## mphosph6, M-phase phosphoprotein 6, Danio rerio

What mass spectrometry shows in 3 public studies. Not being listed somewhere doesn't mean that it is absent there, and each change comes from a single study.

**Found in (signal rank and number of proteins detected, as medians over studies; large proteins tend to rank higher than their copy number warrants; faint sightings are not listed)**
  liver	rank 2700 of 5200 (1 study)
  larval trunk	rank 3300 of 5700 (1 study)

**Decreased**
  day 28 (late stationary phase) vs day 4 (early exponential phase) [zebrafish PAC2 embryonic cell line cultured cells]: 1.9× (n=3)
  day 18 (early stationary phase) vs day 7 (mid-exponential phase) [zebrafish PAC2 embryonic cell line cultured cells]: 1.7× (n=3)